**Setd1a, [histone H3]-lysine(4) N-methyltransferase in Rattus norvegicus [A0A0G2K6T6]**

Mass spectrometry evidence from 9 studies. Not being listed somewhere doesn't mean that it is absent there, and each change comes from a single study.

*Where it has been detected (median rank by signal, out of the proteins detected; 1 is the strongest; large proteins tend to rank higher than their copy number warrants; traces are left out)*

Sertoli cells | #2000 of 4400 (1 study)
heart primordium | #3000 of 7200 (1 study)
R28 cells | #2400 of 4200 (1 study)
spermatocytes | #2400 of 4300 (1 study)
INS-1E cells | #4000 of 10000 (1 study)
NR8383 cells | #3400 of 6000 (1 study)
INS-1 cells | #3400 of 5000 (1 study)
primitive heart tube | #4200 of 7100 (1 study)
neurointermediate lobe of pituitary | #4800 of 7300 (2 studies, 4300 to 5200)

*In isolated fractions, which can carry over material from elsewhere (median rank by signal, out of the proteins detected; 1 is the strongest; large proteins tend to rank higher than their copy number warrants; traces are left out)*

INS-1E cells, membranes | #2000 of 9300 (1 study)

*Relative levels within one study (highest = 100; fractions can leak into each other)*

fractions of INS-1E cells: membranes 100, whole 37, nucleus 26, cytoplasm 10

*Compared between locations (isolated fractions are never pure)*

cytoplasm vs total lysate [Rattus norvegicus INS-1E cells]: 4.6-fold lower (n=3)
membrane fraction vs total lysate [Rattus norvegicus INS-1E cells]: 2.2-fold higher (n=3)

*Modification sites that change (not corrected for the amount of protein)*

T1173 and/or S1175 phosphorylation (A0A0G2K6T6): thapsigargin vs untreated [differentiated rat L6 myotubes]: 2-fold higher (n=4)